## Protein differences between crus II and anterior lobules I–IV in a human child's cerebellum

Pieces of formalin-fixed cerebellum were taken from two regions of the same young child's brain: the posterior crus II and the anterior lobules I–IV. These were compared by shotgun proteomics. The human cerebellum is thought to mature along a gradient, with anterior lobules developing earlier than posterior lateral regions such as crus II.

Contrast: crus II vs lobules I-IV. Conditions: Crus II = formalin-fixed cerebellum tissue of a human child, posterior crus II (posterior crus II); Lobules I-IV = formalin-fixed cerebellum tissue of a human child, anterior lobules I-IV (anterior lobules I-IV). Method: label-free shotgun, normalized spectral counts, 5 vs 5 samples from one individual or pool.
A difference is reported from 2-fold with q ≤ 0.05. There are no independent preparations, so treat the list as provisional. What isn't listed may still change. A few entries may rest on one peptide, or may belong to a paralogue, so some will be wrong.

Of 2283 proteins compared, 5 were higher and 3 lower in “Crus II” than in “Lobules I-IV”.

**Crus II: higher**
Gene,Name,Fold,Same direction in,q
NES,Nestin,9.1x,5/5,0.03
NEFL,Neurofilament light polypeptide,2.9x,5/5,0.05
LMNB1,Lamin-B1,2.8x,5/5,0.05
NEFM,160 kDa neurofilament protein,2.8x,5/5,0.05
LMNB2,Lamin-B2,2.6x,5/5,0.04

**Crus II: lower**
Gene name,Name,Fold,Same direction in,q
NCAM2,Neural cell adhesion molecule 2,3.2x,5/5,0.05
LRP1,Prolow-density lipoprotein receptor-related protein 1,2.6x,5/5,0.05

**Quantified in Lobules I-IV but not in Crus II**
Gene name,Protein,Replicates detected
GRIA4,Glutamate receptor 4,5/5

Crus II is higher in nestin, an intermediate filament of immature neural and glial cells, and in the nuclear lamins B1 and B2, which fits less mature tissue. Higher neurofilament light and medium chains may partly reflect a different share of axon-rich white matter in the dissected pieces. All samples come from a single child, so the differences are between regions within one brain.